**Bos taurus Retinal rod rhodopsin-sensitive cGMP 3',5'-cyclic phosphodiesterase subunit gamma (PDE6G)**

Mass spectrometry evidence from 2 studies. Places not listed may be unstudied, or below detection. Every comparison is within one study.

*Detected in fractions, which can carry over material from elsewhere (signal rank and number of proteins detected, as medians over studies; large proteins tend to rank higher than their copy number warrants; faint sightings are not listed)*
retinal rod outer segment discs, soluble fraction — rank 3 of 140 (1 study)
retinal rod outer segment discs, membranes — rank 63 of 380 (1 study)
rod outer segments, membranes — rank 180 of 2900 (1 study)